**SET Protein SET in Homo sapiens (entries 1 to 256 of 1026)**

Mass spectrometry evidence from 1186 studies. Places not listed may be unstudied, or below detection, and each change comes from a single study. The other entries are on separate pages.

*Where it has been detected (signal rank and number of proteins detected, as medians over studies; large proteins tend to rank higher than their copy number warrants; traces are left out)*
* NT2-D1 cells	#23 of 4800 (1 study)
* AMO-1 cells	#27 of 5300 (1 study)
* lymphoma cell lines	#41 of 9100 (1 study)
* Mast97 cells	#42 of 8700 (1 study)
* hESC-derived organoids	#44 of 7200 (1 study)
* HGEK-16 gingival keratinocytes	#31 of 3100 (1 study)
* iPSC-derived cardiomyocyte differentiation culture	#38 of 4400 (1 study)
* MAST109 cells	#55 of 8700 (1 study)
* stem cell-derived cerebral organoids	#44 of 5600 (1 study)
* NT2 cells	#47 of 6100 (2 studies, 19 to 75)
* H460 cells	#42 of 4800 (2 studies, 30 to 55)
* KCNR cells	#63 of 8700 (1 study)
* HGEK-16 gingival keratinocytes (Homo sapiens with Aggregatibacter aphrophilus with Aggregatibacter actinomycetemcomitans)	#39 of 3300 (1 study)
* HGEK-16 gingival keratinocytes (Homo sapiens with Aggregatibacter aphrophilus)	#39 of 3300 (1 study)
* HGEK-16 gingival keratinocytes (Homo sapiens with Aggregatibacter actinomycetemcomitans)	#42 of 3300 (1 study)
* iPSC-derived midbrain progenitor cells	#61 of 6700 (1 study)
* trophectoderm-like cells	#70 of 8600 (1 study)
* SQ20B cells	#44 of 3200 (1 study)
* EBC-1 cells	#56 of 5000 (2 studies, 46 to 65)
* neural retina	#25 of 810 (1 study)
* H9 embryonic stem cells	#61 of 4600 (1 study)
* BeWo b30 cells	#58 of 4000 (1 study)
* kidney organoids	#54 of 3500 (1 study)
* neural stem cells	#86 of 8400 (2 studies, 34 to 140)
* myotubes	#67 of 4800 (1 study)
* SCC61 cells	#56 of 3300 (1 study)
* B-ALL cells	#42 of 1800 (1 study)
* RS4;11 cells	#77 of 5800 (1 study)
* JSQ-3 cells	#58 of 3300 (1 study)
* H1975 cells	#56 of 3000 (1 study)
* Huh7 xenograft tumor (Homo sapiens with Mus musculus)	#69 of 4400 (1 study)
* MFM223 and MDA-MB-231 cells	#87 of 6900 (1 study)
* K562 cells	#86 of 6100 (21 studies, middle half 51 to 230)
* MM1 cells	#83 of 5400 (5 studies, 59 to 150)
* pluripotent stem cells	#85 of 5600 (1 study)
* induced pluripotent stem cells	#97 of 7300 (17 studies, middle half 77 to 140)
* JeKo-1 cells	#85 of 5500 (1 study)
* KG-1a cells	#89 of 6000 (1 study)
* mobilized peripheral blood CD34+ cells	#110 of 8300 (1 study)
* colon cancer cells	#94 of 6100 (1 study)
* OV81.2 cells	#100 of 7200 (1 study)
* A375R cells	#93 of 5600 (1 study)
* hepatic progenitor cells	#72 of 3400 (1 study)
* iPS cells	#72 of 3400 (5 studies, 49 to 260)
* Ramos cells	#84 of 4500 (5 studies, 60 to 830)
* PNT1A cells	#95 of 5300 (1 study)
* NB4 cells	#100 of 6000 (1 study)
* H1944 cells	#69 of 2700 (1 study)
* HCC1937 cells	#87 of 4100 (1 study)
* leukemic stem/progenitor cells	#120 of 7800 (1 study)
* Ewing sarcoma cells	#120 of 7300 (1 study)
* Mono-Mac-6 cells	#110 of 6000 (1 study)
* SK-MEL-2 cells	#120 of 6600 (1 study)
* EGI-1 cells	#110 of 5800 (1 study)
* HaCaT cells	#73 of 2500 (9 studies, middle half 70 to 150)
* stem cell-derived islets	#100 of 4700 (1 study)
* intrahepatic cholangiocarcinoma cell lines	#76 of 2700 (1 study)
* aortic endothelial cells	#140 of 8600 (1 study)
* telencephalic organoids	#120 of 5900 (1 study)
* cardiac endothelial cells	#140 of 8400 (1 study)
* LNCaP AI cells	#130 of 6700 (1 study)
* HMy2.C1R cells	#140 of 7700 (1 study)
* Merkel cell carcinoma xenograft tumor (Homo sapiens with Mus musculus)	#160 of 11000 (1 study)
* brain endothelial cells	#140 of 8500 (1 study)
* brain organoids (Homo sapiens with Oropouche virus)	#110 of 5200 (1 study)
* SD-1 cells	#120 of 5700 (1 study)
* VCaP cells	#140 of 7100 (1 study)
* A549-ACE2 cells (Homo sapiens with Severe acute respiratory syndrome-related coronavirus)	#120 of 5700 (1 study)
* MNT-1 cells	#120 of 5800 (2 studies, 46 to 200)
* iPSC-derived myoblasts	#120 of 5700 (1 study)
* SW620 cells	#120 of 5000 (6 studies, 59 to 810)
* DU145 cells	#130 of 6200 (2 studies, 110 to 160)
* 2102Ep cells	#97 of 3200 (1 study)
* lung endothelial cells	#160 of 8500 (1 study)
* BT-474 cells	#130 of 5800 (4 studies, 27 to 590)
* UT-7 cells	#130 of 5900 (1 study)
* EOL-1 cells	#130 of 5900 (1 study)
* cultured cancer cells	#160 of 8300 (1 study)
* HEK293 cells	#140 of 6400 (33 studies, middle half 79 to 200)
* umbilical cord blood	#83 of 2200 (1 study)
* ML-2 cells	#140 of 5800 (1 study)
* colon organoids	#160 of 7500 (1 study)
* kidney endothelial cells	#170 of 8500 (1 study)
* neural progenitor cells	#140 of 5700 (5 studies, 94 to 1200)
* ChiPS4 cells	#110 of 3900 (1 study)
* naive B cells	#100 of 3300 (2 studies, 92 to 120)
* peripheral blood mononuclear cells	#140 of 5900 (5 studies, 90 to 680)
* SCC-25 cells	#100 of 3300 (1 study)
* HD-MB03 cells	#120 of 4300 (2 studies, 68 to 180)
* dentate gyrus	#130 of 4900 (1 study)
* H1299 cells	#160 of 7300 (3 studies, 70 to 290)
* LS174T cells	#130 of 4700 (2 studies, 88 to 170)
* SKM-1 cells	#150 of 6000 (1 study)
* liver endothelial cells	#180 of 8400 (1 study)
* HT-1080 cells	#140 of 5000 (5 studies, 66 to 450)
* A431/CCKBR cells	#110 of 3500 (1 study)
* KM12C cells	#160 of 6800 (1 study)
* A549-ACE2 cells (Homo sapiens with Severe acute respiratory syndrome coronavirus 2)	#140 of 5700 (3 studies, 130 to 810)
* CD34+ bone marrow cells	#120 of 4100 (1 study)
* RPMI-8226 cells	#130 of 4500 (2 studies, 78 to 180)
* MDA-MB-415 cells	#120 of 4000 (1 study)
* DLD-1 cells	#140 of 5200 (6 studies, 23 to 280)
* Panc 10.05 cells	#150 of 5500 (1 study)
* PLB-985 cells	#150 of 5900 (1 study)
* KM12SM cells	#160 of 6700 (1 study)
* KG-1 cells	#160 of 6000 (1 study)
* HT-29 cells	#170 of 7500 (5 studies, 110 to 610)
* T47D cells	#140 of 4800 (7 studies, 74 to 1200)
* tumor interstitial fluid	#95 of 2200 (1 study)
* HCT-15 cells	#160 of 5900 (2 studies, 97 to 220)
* mature monocyte-derived dendritic cells	#130 of 3800 (1 study)
* ventricular zone	#110 of 2600 (1 study)
* hepatocyte-like cells	#120 of 3300 (1 study)
* patient-derived glioblastoma cells	#130 of 4100 (1 study)
* T-REx-293 cells	#180 of 7100 (2 studies, 150 to 200)
* embryonic stem cells	#180 of 7100 (4 studies, 120 to 360)
* A375 cells	#160 of 5800 (13 studies, middle half 120 to 260)
* blood outgrowth endothelial cells	#190 of 8300 (1 study)
* neural stem cell spheroids	#110 of 2600 (1 study)
* OMM2.5 cells	#120 of 3400 (1 study)
* LGG275 astrocytoma cells	#160 of 5300 (1 study)
* A549-ACE2 cells	#160 of 5700 (3 studies, 130 to 810)
* peripheral blood AML blasts	#160 of 5500 (1 study)
* SEM cells	#200 of 8100 (1 study)
* melanoma	#190 of 7300 (3 studies, 120 to 850)
* SW48 cells	#130 of 3400 (1 study)
* SET-2 cells	#170 of 5900 (1 study)
* OCI-AML5 cells	#170 of 5900 (1 study)
* SW480 cells	#180 of 6900 (7 studies, 45 to 1200)
* endothelial colony forming cells	#200 of 8300 (1 study)
* iPSC-derived cardiomyocytes	#150 of 4600 (8 studies, middle half 99 to 260)
* pancreatic duct-like organoids	#160 of 5200 (2 studies, 140 to 190)
* HFF-1 cells (Homo sapiens with Monkeypox virus)	#130 of 3000 (1 study)
* oral squamous cell carcinoma	#160 of 4600 (1 study)
* KM12 cells	#190 of 6700 (1 study)
* bronchial epithelial cells	#180 of 5500 (1 study)
* BE(2)-C cells	#180 of 5400 (2 studies, 91 to 260)
* ovarian tumor	#200 of 7300 (3 studies, 140 to 290)
* LUHMES cells	#160 of 4700 (2 studies, 160 to 170)
* MOLM-13 cells	#180 of 5800 (3 studies, 97 to 720)
* MCF7-TR cells	#86 of 1300 (1 study)
* MM6 cells	#190 of 5900 (1 study)
* SK-N-BE(2) cells	#210 of 7600 (1 study)
* prostate cancer cells	#220 of 8400 (2 studies, 93 to 350)
* Jurkat cells	#190 of 6200 (13 studies, middle half 92 to 300)
* MIA PaCa-2 cells	#170 of 5100 (11 studies, middle half 140 to 310)
* iPSC-derived neuronal cells	#220 of 7600 (1 study)
* Kasumi-1 cells	#170 of 4500 (3 studies, 120 to 540)
* AC16 cells	#200 of 6500 (2 studies, 110 to 290)
* monocyte-derived mature dendritic cells	#160 of 3900 (1 study)
* SNU-423 cells	#210 of 6600 (1 study)
* endometrium	#160 of 4000 (1 study)
* peripheral blood leukemia cells	#200 of 5600 (3 studies, 150 to 200)
* olfactory neuroepithelial cells	#140 of 2900 (1 study)
* iPSC-derived neurons	#220 of 6900 (3 studies, 160 to 340)
* MCF10A cells	#200 of 5600 (9 studies, middle half 170 to 250)
* SeAx cells	#160 of 3500 (1 study)
* NCI-H660 cells	#260 of 9500 (1 study)
* DKFZ-BT40 cells	#200 of 5600 (1 study)
* ME-1 cells	#200 of 5800 (1 study)
* Caco-2 cells	#190 of 4900 (6 studies, 61 to 740)
* HEK293T cells	#190 of 4900 (41 studies, middle half 95 to 400)
* osteosarcoma cells	#230 of 7100 (1 study)
* MEG-01 cells	#240 of 7300 (2 studies, 220 to 250)
* HCT116 cells	#200 of 5400 (25 studies, middle half 140 to 330)
* SH-SY5Y cells	#240 of 7500 (13 studies, middle half 83 to 720)
* HEL cells	#210 of 5500 (1 study)
* U-937 cells	#210 of 5800 (5 studies, 100 to 500)
* LS180 cells	#290 of 11000 (1 study)
* LM3 cells	#210 of 5300 (1 study)
* 1321N1 cells	#300 of 11000 (1 study)
* LPS141 cells	#230 of 6600 (1 study)
* prostate cancer organoids	#240 of 7100 (1 study)
* CD8+ CAR-T cells	#230 of 6400 (1 study)
* cortical plate	#150 of 2600 (1 study)
* OPM-2 cells	#260 of 8100 (1 study)
* A2780 cells	#250 of 7300 (3 studies, 120 to 370)
* glioma stem cells	#240 of 7000 (3 studies, 19 to 640)
* HCC827 cells	#200 of 4500 (2 studies, 71 to 320)
* GAMG cells	#240 of 7000 (2 studies, 220 to 270)
* bronchial epithelial cells (Homo sapiens with Severe acute respiratory syndrome coronavirus 2)	#210 of 5400 (1 study)
* ERα-CALUX cells	#200 of 4700 (1 study)
* MCF7 and T47D cells	#250 of 7400 (1 study)
* pancreatic tumor epithelium	#160 of 3200 (1 study)
* ARPE-19 cells	#240 of 6600 (2 studies, 210 to 270)
* dermal lymphatic endothelial cells	#200 of 4600 (1 study)
* LNCaP cells	#230 of 6000 (7 studies, 74 to 770)
* neuroblastoma cells	#100 of 1200 (2 studies, 79 to 120)
* iPSC-derived podocytes	#170 of 3400 (1 study)
* AML cells	#230 of 5800 (4 studies, 56 to 720)
* HepG2 cells	#240 of 6400 (18 studies, middle half 200 to 920)
* HAP1 cells	#250 of 7100 (9 studies, middle half 84 to 310)
* pheochromocytoma cells	#180 of 3600 (1 study)
* peripheral blood leukocytes	#190 of 4100 (1 study)
* A549 cells (Homo sapiens with Influenza A virus)	#250 of 7100 (4 studies, 95 to 450)
* MCF-7 cells	#200 of 4600 (29 studies, middle half 110 to 410)
* SKOV3-IP1 cells	#240 of 6300 (1 study)
* double-positive cells	#230 of 5800 (1 study)
* monocyte-derived mature dendritic cells (Homo sapiens with Human alphaherpesvirus 2)	#190 of 3900 (1 study)
* stem cell-derived cardiomyocyte aggregates	#190 of 4000 (1 study)
* low-grade serous ovarian carcinoma cell lines	#220 of 5500 (1 study)
* H4 neuroglioma cells	#180 of 3500 (1 study)
* patient-derived tumoroids	#250 of 6600 (1 study)
* bone marrow	#190 of 3800 (2 studies, 140 to 240)
* SUM159PT cells	#230 of 5600 (5 studies, 120 to 1800)
* HPDE cells	#160 of 2500 (1 study)
* bronchial epithelial cells (Homo sapiens with Severe acute respiratory syndrome-related coronavirus)	#230 of 5400 (1 study)
* neurons	#240 of 5800 (1 study)
* synovial fibroblasts	#150 of 2200 (3 studies, 110 to 1200)
* HK-2 cells (Homo sapiens with Severe acute respiratory syndrome coronavirus 2)	#210 of 4300 (1 study)
* A549 cells (Homo sapiens with Influenza B virus)	#230 of 5300 (1 study)
* U251 cells	#260 of 6600 (2 studies, 230 to 280)
* PL45 cells	#160 of 2500 (1 study)
* OVCAR-8 cells	#200 of 4100 (2 studies, 78 to 330)
* medulloblastoma tumor	#290 of 8300 (1 study)
* U-87 MG cells	#230 of 5200 (4 studies, 160 to 590)
* microglia	#270 of 7200 (1 study)
* NALM-6 cells	#290 of 8100 (1 study)
* U2OS cells	#240 of 5400 (15 studies, middle half 150 to 520)
* metastatic pancreatic ductal adenocarcinoma tumor	#270 of 7000 (1 study)
* HPAC cells	#160 of 2400 (3 studies, 110 to 190)
* WM989-A6-G3 cells	#55 of 280 (1 study)
* SIG-M5 cells	#250 of 5800 (1 study)
* LX-2 cells	#280 of 7300 (2 studies, 270 to 290)
* iPSC-derived dopaminergic neurons	#310 of 8800 (1 study)
* 92-1 cells	#180 of 2900 (1 study)
* HBEC3-KT cells	#230 of 4600 (1 study)
* stratum corneum	#200 of 3500 (1 study)
* OVCAR-3 cells	#290 of 7300 (3 studies, 66 to 780)
* D283 Med cells	#330 of 9600 (1 study)
* giant cell tumor of bone cells	#290 of 7000 (1 study)
* KGN cells	#220 of 4200 (2 studies, 76 to 370)
* HEL92.1.7 cells	#260 of 5800 (1 study)
* MV4-11 cells	#280 of 6300 (6 studies, 34 to 810)
* OCI-AML2 cells	#250 of 5200 (2 studies, 180 to 320)
* SW1463 cells	#320 of 8600 (1 study)
* regulatory T cells	#200 of 3100 (1 study)
* MEL202 R625G-DEG cells	#310 of 7900 (1 study)
* NCI-H2030 cells	#280 of 6200 (1 study)
* cardiac organoids	#200 of 3400 (1 study)
* keratinocytes	#220 of 4000 (5 studies, 120 to 450)
* LP-1 cells	#320 of 8100 (1 study)
* colorectal adenoma	#260 of 5200 (2 studies, 170 to 340)
* iPSC-derived cardiac cells	#300 of 6800 (1 study)
* mature monocyte-derived dendritic cells (Homo sapiens with human herpesvirus 2)	#220 of 3800 (1 study)
* vertebra	#270 of 5700 (1 study)
* Ishikawa cells	#300 of 6800 (1 study)
* pancreatic stellate cells	#240 of 4200 (1 study)
* SNU-387 cells	#290 of 6300 (2 studies)
* THP-1 cells (Homo sapiens with Semliki Forest virus)	#260 of 4900 (1 study)
* transplanted colon organoids	#250 of 4700 (1 study)
* 22Rv1 cells	#260 of 5100 (8 studies, middle half 150 to 430)
* hTERT RPE-1 cells	#310 of 7100 (3 studies, 240 to 420)
* SK-MEL-28 cells	#310 of 7000 (2 studies, 240 to 380)
* DKFZ-BT66 cells	#280 of 5700 (1 study)
* T cells	#230 of 3900 (6 studies, 91 to 250)